## Arabidopsis thaliana PER71 (Peroxidase 71) [Q43387]

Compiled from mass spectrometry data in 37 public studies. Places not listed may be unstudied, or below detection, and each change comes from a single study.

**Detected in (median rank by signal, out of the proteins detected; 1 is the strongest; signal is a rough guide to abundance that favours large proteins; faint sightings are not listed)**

- seedling; no. 920 of 4100 (14 studies, middle half 570 to 1200)
- seedling (Arabidopsis thaliana with Actinacidiphila cocklensis); no. 720 of 2400 (1 study)
- phyllosphere (Methylobacterium extorquens with Arabidopsis thaliana); no. 690 of 2200 (1 study)
- seedling (Arabidopsis thaliana with Actinacidiphila bryophytorum); no. 780 of 2400 (1 study)
- shoot; no. 2000 of 4800 (4 studies, 240 to 3600)
- whole plant; no. 2300 of 4600 (5 studies, 1100 to 2700)
- root; no. 2400 of 4800 (5 studies, 24 to 4100)
- cultured cells; no. 2100 of 3500 (1 study)
- leaf; no. 2800 of 4300 (1 study)

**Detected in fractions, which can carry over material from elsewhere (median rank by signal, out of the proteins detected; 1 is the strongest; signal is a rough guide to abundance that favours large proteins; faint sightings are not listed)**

- seedling-fungus co-culture, culture medium (Arabidopsis thaliana with Trichoderma harzianum); no. 14 of 560 (1 study)
- leaf apoplast, apoplastic fluid (Arabidopsis thaliana with Albugo candida); no. 55 of 2000 (1 study)
- rosette, apoplast; no. 50 of 780 (1 study)
- leaf apoplast, apoplastic fluid (Arabidopsis thaliana with Albugo laibachii); no. 140 of 2000 (1 study)
- leaf apoplast, apoplastic fluid; no. 300 of 1400 (2 studies, 130 to 460)
- hypocotyl, cytosol; no. 590 of 2900 (1 study)
- root, plasma membrane; no. 1300 of 4800 (1 study)

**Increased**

- pNHP1 line vs wild type [leaves of 28-day-old Arabidopsis thaliana plants]: quantified only in pNHP1 (n=3)
- pNHP2 line vs wild type [leaves of 28-day-old Arabidopsis thaliana plants]: quantified only in pNHP2 (n=3)
- Albugo candida Nc2 infection (10 days) vs uninfected [apoplastic fluid from leaves of Arabidopsis thaliana]: 18x (n=3)
- proUBQ10::sfGFP-MfnG (OMY-producing) vs wild type [roots of 14-day-old Arabidopsis thaliana seedlings grown on MS Gelzan plates]: 2.8x (n=3)
- cold acclimation vs non-acclimated [apoplastic cell wall-associated proteins extracted with CaCl2 from rosettes of Arabidopsis thaliana accession Col-0]: 1.7x (n=4)
- 72 h vs 48 h after imbibition [seeds of Arabidopsis thaliana Col-0]: 2x (n=3)
- imbibed (48 h) vs after-ripened seeds, monosomal fraction [seeds of Arabidopsis thaliana accession Col-0]: quantified only in Col IM mono (n=3)
- 150 mM NaCl for 2 days vs untreated, in Col-0 [seedlings of Arabidopsis thaliana Col-0]: 2.1x (n=3)
- Actinacidiphila cocklensis inoculation vs mock inoculation, in chs5 mutant [axenic Arabidopsis thaliana seedlings grown in vitro for 24 days]: 1.8x (n=3)
- var1-1 mutant vs wild type, under cold stress at 12 °C [whole Arabidopsis thaliana plants]: 8.8x (n=3)
- proUBQ10::sfGFP-MfnG (OMY-producing) vs wild type [shoots of 14-day-old Arabidopsis thaliana seedlings grown on MS Gelzan plates]: 2.6x (n=3)
- carbon starvation vs control with carbon [Arabidopsis thaliana Col-0 plants]: 1.6x (n=4)

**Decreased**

- G. diazotrophicus PAL5 volatiles (21 days) vs no volatiles [roots of Arabidopsis thaliana seedlings]: 2.5x (n=3)
- Cvi-0 vs Col-0, imbibed seeds, monosomal fraction [seeds of Arabidopsis thaliana accession Cvi-0 vs seeds of Arabidopsis thaliana accession Col-0]: 11x (n=3)
- Cvi-0 vs Col-0, imbibed seeds, polysomal fraction [seeds of Arabidopsis thaliana accession Cvi-0 vs seeds of Arabidopsis thaliana accession Col-0]: 6x (n=3)
- 96 h white light vs 0 h (etiolated) [whole seedlings of Arabidopsis thaliana Col-0 grown 3 days in the dark]: 2.1x (n=3)
- rof1 rof2 double mutant vs wild type, both at 22 °C [rof1 rof2 double mutant Arabidopsis thaliana seedlings vs wild-type Arabidopsis thaliana seedlings]: 2.8x (n=3)
- nitrogen starvation vs control with nitrogen, in atg5 knockout [Arabidopsis thaliana plants]: 2.1x (n=4)
- nitrogen starvation vs control with nitrogen, in atg7 knockout [Arabidopsis thaliana plants]: 2.7x (n=4)
- nitrogen starvation vs control with nitrogen, in atg8 nine-gene mutant [Arabidopsis thaliana plants]: 2x (n=4)

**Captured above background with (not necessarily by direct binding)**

- AHA-labelled click enrichment vs no-AHA control [click-enriched newly synthesized proteins from Arabidopsis thaliana seedlings]: 2.2x (n=4)